Bos taurus PPM1F Protein phosphatase, Mg2+/Mn2+ dependent 1F [E1BF95]

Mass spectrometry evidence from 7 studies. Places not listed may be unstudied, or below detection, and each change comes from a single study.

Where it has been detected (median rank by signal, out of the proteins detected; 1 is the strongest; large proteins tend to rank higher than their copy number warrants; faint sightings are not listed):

  submandibular gland — #940 of 3100 (1 study)
  MDBK cells — #1000 of 3100 (1 study)
  MDBK cells (Bos taurus with Caprine alphaherpesvirus 1) — #1100 of 3100 (1 study)
  kidney — #1600 of 5200 (1 study)
  testis — #2200 of 4400 (1 study)
  anterior pituitary — #2400 of 3800 (1 study)
  arcuate nucleus — #2600 of 4300 (1 study)

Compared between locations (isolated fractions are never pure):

  ovarian cortex vs ovarian medulla — Bos taurus decellularized extracellular matrix — 1.8× lower (n=10)